Proteome of human nasal chondrocytes encapsulated in a hydrogel functionalized with collagen-mimetic triple-helical peptides [1-416 of 2082]

Chondrocytes from human nasal septum cartilage were expanded in culture and then encapsulated in a hydrogel carrying synthetic triple-helical peptides. These peptides copy the structure of collagen and carry binding motifs for collagen-binding proteins: the collagen-binding integrins, the discoidin domain receptors and the secreted protein SPARC. The whole gel with its cells was digested and analysed, so the proteins come from the cells and from the matrix they laid down.

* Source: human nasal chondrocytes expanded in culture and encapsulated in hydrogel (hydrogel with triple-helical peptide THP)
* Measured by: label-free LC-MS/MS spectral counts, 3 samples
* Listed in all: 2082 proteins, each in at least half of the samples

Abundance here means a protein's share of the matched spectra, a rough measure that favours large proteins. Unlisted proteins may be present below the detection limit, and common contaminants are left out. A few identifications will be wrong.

PLEC: 11000 ppm; FN1: 9200 ppm; AHNAK: 8400 ppm; MYH9: 7800 ppm; FLNA: 7600 ppm; COL6A3: 7200 ppm; RRBP1: 6800 ppm; COL12A1: 5700 ppm; TLN1: 5300 ppm; HSPG2: 4800 ppm; COL2A1: 4700 ppm; TNC: 4600 ppm; HSPA5: 4400 ppm; ACTN4: 4200 ppm; FASN: 4100 ppm; HSP90B1: 4100 ppm; VIM: 4000 ppm; FBN1: 4000 ppm; HSPA8: 4000 ppm; LRP1: 3900 ppm; ACAN: 3800 ppm; CSPG4: 3800 ppm; P4HB: 3700 ppm; EEF2: 3700 ppm; FLNB: 3700 ppm.
LMNA: 3700 ppm; CKAP4: 3600 ppm; MSN: 3300 ppm; PKM: 3200 ppm; MAP4: 3100 ppm; VCL: 3000 ppm; GAPDH: 2900 ppm; ENO1: 2900 ppm; ACTB: 2800 ppm; PGK1: 2800 ppm; PDIA3: 2700 ppm; HSP90AB1: 2700 ppm; SND1: 2700 ppm; VCP: 2600 ppm; COL11A1: 2600 ppm; PDIA4: 2600 ppm; DYNC1H1: 2600 ppm; ACLY: 2500 ppm; ALDOA: 2500 ppm; HDLBP: 2500 ppm; UBA1: 2500 ppm; ANXA2: 2400 ppm; THBS1: 2400 ppm; ANXA6: 2400 ppm; IQGAP1: 2300 ppm.
PYGB: 2300 ppm; TUBB: 2200 ppm; KTN1: 2200 ppm; SPTAN1: 2200 ppm; ANXA5: 2200 ppm; HSPA1B: 2200 ppm; HSPA9: 2200 ppm; HSPA4: 2100 ppm; ATP1A1: 2100 ppm; SPTBN1: 2100 ppm; CALR: 2100 ppm; NCL: 2100 ppm; GANAB: 2000 ppm; FKBP10: 2000 ppm; TGFBI: 2000 ppm; COL11A2: 2000 ppm; SERPINH1: 2000 ppm; EEF1A1: 1900 ppm; TKT: 1900 ppm; COL6A1: 1900 ppm; CLTC: 1900 ppm; SCIN: 1900 ppm; CANX: 1900 ppm; TPM4: 1900 ppm; CD109: 1900 ppm.
MELTF: 1800 ppm; LAMC1: 1800 ppm; CCT8: 1800 ppm; YWHAE: 1800 ppm; ANXA1: 1800 ppm; AGRN: 1800 ppm; LAMB1: 1800 ppm; TPI1: 1800 ppm; RPN1: 1800 ppm; DPYSL2: 1700 ppm; FSCN1: 1700 ppm; EPRS1: 1700 ppm; HSPD1: 1700 ppm; MVP: 1700 ppm; COPA: 1700 ppm; HAPLN1: 1700 ppm; HSP90AA1: 1700 ppm; PAPSS2: 1700 ppm; AEBP1: 1700 ppm; UGP2: 1700 ppm; TUBA1C: 1600 ppm; PGM1: 1600 ppm; LAMA4: 1600 ppm; ENPP1: 1600 ppm; POSTN: 1600 ppm.
IGF2R: 1500 ppm; ACTN1: 1500 ppm; HYOU1: 1500 ppm; KIF5B: 1500 ppm; CALU: 1500 ppm; MAP1B: 1500 ppm; CFL1: 1500 ppm; EMILIN1: 1500 ppm; ATP5F1A: 1500 ppm; RPS3A: 1500 ppm; CKB: 1400 ppm; HNRNPA2B1: 1400 ppm; COL6A2: 1400 ppm; GDI2: 1400 ppm; MDH2: 1400 ppm; PGAM1: 1400 ppm; ILF3: 1400 ppm; P4HA1: 1400 ppm; ATP5F1B: 1400 ppm; PPIB: 1400 ppm; UGDH: 1400 ppm; WDR1: 1400 ppm; SEPTIN9: 1400 ppm; MFGE8: 1400 ppm; STIP1: 1300 ppm.
EEF1G: 1300 ppm; RPS3: 1300 ppm; CAP1: 1300 ppm; ATIC: 1300 ppm; PPIA: 1300 ppm; HNRNPU: 1300 ppm; ACO2: 1300 ppm; TXNDC5: 1300 ppm; COL1A1: 1300 ppm; MDH1: 1300 ppm; LDHA: 1300 ppm; ITGB1: 1300 ppm; MATN4: 1300 ppm; COL1A2: 1300 ppm; HNRNPK: 1300 ppm; GPI: 1300 ppm; GARS1: 1200 ppm; COPB2: 1200 ppm; PDCD6IP: 1200 ppm; HNRNPM: 1200 ppm; CCT2: 1200 ppm; XRCC6: 1200 ppm; SCUBE3: 1200 ppm; CCT3: 1200 ppm; NPM1: 1200 ppm.
HK1: 1200 ppm; MRC2: 1200 ppm; SPARC: 1200 ppm; ANPEP: 1200 ppm; EDIL3: 1200 ppm; P4HA2: 1100 ppm; NES: 1100 ppm; RNH1: 1100 ppm; GLG1: 1100 ppm; IDH1: 1100 ppm; COPG1: 1100 ppm; MYOF: 1100 ppm; PRKDC: 1100 ppm; PLIN3: 1100 ppm; USO1: 1100 ppm; ARCN1: 1100 ppm; CCDC80: 1100 ppm; PLOD2: 1100 ppm; ACTR3: 1100 ppm; PLOD1: 1100 ppm; LGALS1: 1100 ppm; P3H1: 1100 ppm; NID2: 1100 ppm; PSMD2: 1100 ppm; RPS4X: 1100 ppm.
SERPINE2: 1100 ppm; AARS1: 1100 ppm; CALD1: 1100 ppm; BGN: 1100 ppm; MTHFD1: 1000 ppm; CTTN: 1000 ppm; SEC31A: 1000 ppm; CCN1: 1000 ppm; PA2G4: 1000 ppm; sp[15]: 1000 ppm; PSMA1: 1000 ppm; TALDO1: 1000 ppm; HNRNPR: 1000 ppm; COMP: 1000 ppm; SPAG9: 1000 ppm; PYGL: 1000 ppm; CCT4: 1000 ppm; PARK7: 1000 ppm; LUM: 990 ppm; IGFBP3: 990 ppm; COL5A1: 990 ppm; GFPT1: 990 ppm; VARS1: 980 ppm; HNRNPL: 980 ppm; RPL3: 980 ppm.
RPL4: 970 ppm; FUBP1: 970 ppm; FABP5: 970 ppm; PLS3: 970 ppm; CCT7: 970 ppm; EIF4G1: 970 ppm; RACK1: 970 ppm; PRKCSH: 960 ppm; EIF4A1: 960 ppm; SMOC1: 960 ppm; CBR1: 960 ppm; KHSRP: 950 ppm; XRCC5: 950 ppm; ALDH18A1: 950 ppm; DSTN: 940 ppm; YWHAZ: 940 ppm; IDH2: 930 ppm; SLC3A2: 930 ppm; sp[13]: 920 ppm; YWHAQ: 910 ppm; PDIA6: 910 ppm; PLOD3: 910 ppm; NT5E: 910 ppm; RPL6: 910 ppm; PCOLCE: 910 ppm.
TNKS1BP1: 900 ppm; YARS1: 900 ppm; CD44: 900 ppm; EEF1D: 900 ppm; GLUD1: 890 ppm; RPL7A: 890 ppm; HNRNPUL2: 890 ppm; TARS1: 890 ppm; PABPC1: 880 ppm; H4C1: 880 ppm; PGM2: 880 ppm; LAP3: 880 ppm; SFPQ: 880 ppm; MYH10: 870 ppm; RPL5: 870 ppm; HNRNPA1: 870 ppm; VDAC1: 870 ppm; GOLGB1: 860 ppm; HADHB: 860 ppm; PRDX6: 860 ppm; SEPTIN7: 860 ppm; RPL13: 850 ppm; PFN1: 850 ppm; NME1: 850 ppm; MACF1: 850 ppm.
ATP2A2: 850 ppm; H1-5: 840 ppm; PSAT1: 840 ppm; TCP1: 840 ppm; RTCB: 840 ppm; RPLP0: 840 ppm; CAPG: 840 ppm; HSPH1: 830 ppm; RPS2: 830 ppm; AKR1A1: 830 ppm; SEC23A: 830 ppm; FSTL1: 820 ppm; SRSF1: 820 ppm; UGGT1: 820 ppm; PCBP1: 820 ppm; LDHB: 820 ppm; HADHA: 810 ppm; RPS8: 810 ppm; SHMT2: 810 ppm; MARCKS: 800 ppm; CAPN2: 800 ppm; ITGA5: 800 ppm; CLIC1: 800 ppm; PSMC2: 800 ppm; PRELP: 790 ppm.
RPL10A: 790 ppm; HNRNPC: 790 ppm; PGM3: 790 ppm; PHGDH: 780 ppm; RPS11: 780 ppm; YWHAG: 780 ppm; ALDOC: 780 ppm; G6PD: 780 ppm; CCT6A: 780 ppm; CAPZB: 780 ppm; H2BC12: 780 ppm; AK1: 770 ppm; HSPB1: 770 ppm; PSMD3: 760 ppm; PFKP: 760 ppm; PPP2R1A: 760 ppm; CLIC4: 760 ppm; HNRNPD: 760 ppm; CAND1: 750 ppm; NIBAN2: 750 ppm; ACADVL: 750 ppm; PSMA6: 750 ppm; HDGF: 740 ppm; CCT5: 740 ppm; YWHAH: 740 ppm.
EZR: 730 ppm; DDX5: 730 ppm; DDX39B: 730 ppm; WARS1: 730 ppm; AHCY: 730 ppm; THBS2: 730 ppm; CCN2: 720 ppm; TAGLN2: 720 ppm; GSTO1: 720 ppm; RPL17: 720 ppm; SDF4: 710 ppm; RPL7: 710 ppm; ITGAV: 710 ppm; FMOD: 710 ppm; LMO7: 700 ppm; DCN: 700 ppm; YBX1: 700 ppm; COPB1: 700 ppm; BSG: 700 ppm; LRRFIP1: 700 ppm; FKBP9: 700 ppm; TUFM: 700 ppm; MMP2: 690 ppm; CNPY2: 690 ppm; RBMX: 690 ppm.
sp[2]: 690 ppm; DDX3X: 690 ppm; RAB1A: 690 ppm; CORO1C: 680 ppm; AP2B1: 680 ppm; ARPC1B: 680 ppm; RPS16: 680 ppm; DHX9: 680 ppm; UAP1: 670 ppm; PSMA3: 670 ppm; TUBB3: 660 ppm; SEC24D: 660 ppm; SKP1: 660 ppm; ANXA4: 660 ppm; SFRP4: 660 ppm; COL5A2: 660 ppm; VDAC2: 660 ppm; GSTP1: 660 ppm; DDB1: 660 ppm; NOMO1: 660 ppm; SARS1: 650 ppm; EIF5A: 650 ppm; APEX1: 650 ppm; ASS1: 650 ppm; MAP1A: 650 ppm.
EIF3B: 650 ppm; USP5: 650 ppm; PDLIM5: 640 ppm; EIF3A: 640 ppm; EIF2S2: 640 ppm; ERP44: 640 ppm; CDC37: 640 ppm; NUMA1: 640 ppm; PSMC5: 640 ppm; LASP1: 630 ppm; STK26: 630 ppm; NUDC: 630 ppm; GNAI2: 630 ppm; RPS18: 630 ppm; GOT2: 630 ppm; LMAN1: 630 ppm; DBNL: 630 ppm; PAPSS1: 630 ppm; USP14: 630 ppm; FH: 630 ppm; DARS1: 620 ppm; DPYSL3: 620 ppm; SYNCRIP: 620 ppm; GOLGA3: 620 ppm; ITGA6: 620 ppm.
KPNB1: 620 ppm; VASP: 620 ppm; RAB7A: 620 ppm; RANBP2: 620 ppm; MATN3: 620 ppm; ECH1: 620 ppm; SF3B3: 620 ppm; PEBP1: 610 ppm; AKR1B1: 610 ppm; NONO: 610 ppm; MTDH: 610 ppm; CAD: 610 ppm; CMPK1: 610 ppm; SEPTIN2: 600 ppm; MATR3: 600 ppm; IGFBP7: 600 ppm; HEXB: 600 ppm; PLCD1: 600 ppm; SEC22B: 600 ppm; ALDH9A1: 600 ppm; ALPL: 600 ppm; LMNB1: 600 ppm; DDX1: 600 ppm; MAGED2: 600 ppm; RPS6: 600 ppm.
NANS: 600 ppm; EEA1: 600 ppm; G3BP1: 600 ppm; PARP1: 590 ppm; ALDH7A1: 590 ppm; C3: 590 ppm; RPL12: 590 ppm; PSMA5: 590 ppm; COLGALT1: 590 ppm; HSPE1: 590 ppm; LTA4H: 590 ppm; sp[5]: 590 ppm; RAN: 590 ppm; NASP: 580 ppm; HUWE1: 580 ppm; DCTN1: 580 ppm.

Cartilage matrix components feature prominently near the top, including type II, VI, XI and XII collagens, aggrecan, perlecan (HSPG2) and tenascin, together with fibronectin. Large cytoskeletal and adhesion proteins such as plectin, AHNAK, filamins and talin also rank high. So do ER chaperones and folding enzymes (BiP, endoplasmin, protein disulfide-isomerases), which fits cells actively secreting matrix.